**Mus musculus NAD-dependent protein deacetylase sirtuin-7 (Sirt7)**

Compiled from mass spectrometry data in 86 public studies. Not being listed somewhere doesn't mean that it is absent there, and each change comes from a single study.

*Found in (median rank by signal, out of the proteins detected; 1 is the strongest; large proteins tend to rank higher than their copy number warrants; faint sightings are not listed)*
- naive CD4+ T cells	rank 1100 of 3800 (3 studies, 970 to 2100)
- lineage-negative bone marrow cells	rank 1200 of 4000 (1 study)
- γδT17 cells	rank 1500 of 6100 (1 study)
- bone marrow inflammatory monocytes	rank 1600 of 6700 (1 study)
- B cells	rank 1600 of 6000 (3 studies, 1300 to 3000)
- spleen B cells	rank 1900 of 5900 (2 studies, 1800 to 1900)
- tendon	rank 1200 of 2300 (1 study)
- blood myeloid cells	rank 2000 of 6000 (1 study)
- T cells	rank 2200 of 6100 (3 studies, 1900 to 4400)
- induced regulatory T cells	rank 1900 of 3800 (1 study)
- T-cell blasts	rank 2000 of 4100 (1 study)
- bone marrow monocytes	rank 2000 of 4100 (1 study)
- bone marrow pro/pre-B cells	rank 2100 of 4200 (1 study)
- bone marrow neutrophils	rank 2100 of 4100 (2 studies, 1800 to 2400)
- activated B cells	rank 3100 of 7800 (2 studies, 2400 to 3700)
- lung neutrophils	rank 2300 of 4200 (1 study)
- glomerular endothelial cells	rank 2200 of 4000 (1 study)
- marginal zone B cells	rank 2500 of 4900 (1 study)
- splenic marginal zone B cells	rank 2600 of 4900 (1 study)
- natural killer cells	rank 2500 of 4600 (2 studies, 2400 to 2500)
- CD8+ T cells	rank 3000 of 6700 (10 studies, middle half 2400 to 3200)
- activated CD4+ T cells	rank 2500 of 4600 (2 studies, 2200 to 2800)
- splenic red pulp macrophages	rank 3000 of 6400 (1 study)
- naive CD8+ T cells	rank 2500 of 4700 (2 studies, 1600 to 3400)
- CD4+ T cells	rank 3200 of 7100 (6 studies, 1300 to 3600)
- mesangial cells	rank 2300 of 3500 (1 study)
- Th2 cells	rank 3400 of 7200 (2 studies, 3200 to 3600)
- cytotoxic T cells	rank 3400 of 6600 (5 studies, 2500 to 3800)
- intestinal epithelial cells	rank 3600 of 7300 (1 study)
- peritoneal macrophages	rank 3600 of 6800 (1 study)
- thymus	rank 3900 of 7900 (2 studies, 3700 to 4200)
- lung	rank 3700 of 7100 (2 studies, 2300 to 5100)
- spleen	rank 4100 of 8200 (6 studies, 3300 to 5000)
- preosteoclasts	rank 3500 of 5600 (1 study)
- colon	rank 4100 of 7500 (1 study)
- E0771 cells	rank 3800 of 6000 (1 study)
- Ba/F3 cells	rank 3700 of 5700 (1 study)
- spinal cord macrophages	rank 4500 of 8400 (1 study)
- colon epithelial cells	rank 4500 of 7700 (1 study)
- microglia	rank 4500 of 7200 (4 studies, 2200 to 4700)
- blood progenitor cells	rank 4900 of 8300 (1 study)
- Hepa 1-6 cells	rank 4800 of 7800 (1 study)
- MutuDC cells	rank 4500 of 6400 (1 study)
- B16-F10 cells	rank 4900 of 7400 (1 study)
- IMG microglial cells	rank 5200 of 7700 (2 studies, 5000 to 5400)
- liver	rank 5500 of 8200 (2 studies, 5400 to 5500)
- glomeruli	rank 6100 of 9700 (1 study)

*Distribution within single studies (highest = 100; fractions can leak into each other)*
- microglia 100, cultured microglia 8, BV-2 cells 7

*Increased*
- day 3 vs day 0 of reprogramming, wild-type, in mouse embryonic fibroblasts and early iPSC colonies during reprogramming with Yamanaka factors: 1.7x (n=3)
- day 4 neutrophils vs day 0 progenitors, control cells, in neutrophils differentiated from mouse Hoxb8 cells for 4 days vs mouse Hoxb8 cell-derived progenitors, before differentiation: 1.9x (n=3)
- zygotene vs leptotene spermatocytes, in sorted male germ cells from mouse testis: 2.1x (n=3)

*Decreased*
- LPS + IL-4 stimulation vs naive, in primary B cells from mouse lymph nodes, activated in culture: 2.7x (n=3)
- activated vs naive, in primary B cells from mouse lymph nodes: 2.5x (n=3)
- LPS and IL-4 (24 h) vs naive, in CD19+ B cells sorted from lymph nodes of adult C57BL/6 mice: 1.8x (n=3)
- anti-CD40 (40 h) vs naive, in B cells purified from lymph nodes of adult C57BL/6 mice: 2.1x (n=3)
- anti-CD40 + IL-4 (40 h) vs naive, in B cells purified from lymph nodes of adult C57BL/6 mice: 3.8x (n=3)
- anti-IgM (40 h) vs naive, in B cells purified from lymph nodes of adult C57BL/6 mice: 3.6x (n=3)
- anti-IgM + anti-CD40 (40 h) vs naive, in B cells purified from lymph nodes of adult C57BL/6 mice: 3.9x (n=3); this study has 2 more such comparisons
- Compound 27 Elovl1 inhibitor (5 days) vs vehicle, in cytoplasmic fraction of bone marrow cells from INR leukemic mice co-cultured with bone marrow endothelial cells: 1.6x (n=3)
- leukemia with heterozygous mutant IL7R vs control pro/pre-B cells, in sorted CD45-intermediate B220-intermediate IgM-negative pro- and pre-B cell precursors from bone marrow of mice: 2.1x (n=3)
- leukemia with homozygous mutant IL7R vs control pro/pre-B cells, in sorted CD45-intermediate B220-intermediate IgM-negative pro- and pre-B cell precursors from bone marrow of mice: 2.2x (n=3)
- CD3/CD28 stimulation for 48 h vs not stimulated, Foxk1 knockout, in CD8+ T cells from wild-type mice: 2.6x (n=4)
- Borcs7 knockout vs vector control, in Hoxb8-derived mouse macrophages: 1.6x (n=8)
- IgE, IL-4 and IL-33 vs untreated, in cultured primary mouse mast cells: 1.6x (n=4)
- early pachytene vs zygotene spermatocytes, in sorted male germ cells from mouse testis: 5.2x (n=3)

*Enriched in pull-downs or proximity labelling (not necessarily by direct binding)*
- HA-IKZF1 wild-type pull-down vs control cells pull-down, in anti-HA pull-downs from mouse B3 pre-B cells: quantified only in IKZF1 wild type (n=3)
- HOXA5 pull-down vs IgG control, in chromatin immunoprecipitates from formaldehyde-crosslinked lung of C57BL/6N mice: quantified only in HOXA5 (n=4)

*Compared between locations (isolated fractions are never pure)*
- nucleus vs whole cell input, in mouse neural stem cells: 2x higher (n=4)
- exosomes vs parental cell lysate, in Mus musculus T-cell blasts: 6.8x higher (n=3)
- TIS vs parental cell lysate, in Mus musculus T-cell blasts: 5.1x higher (n=3)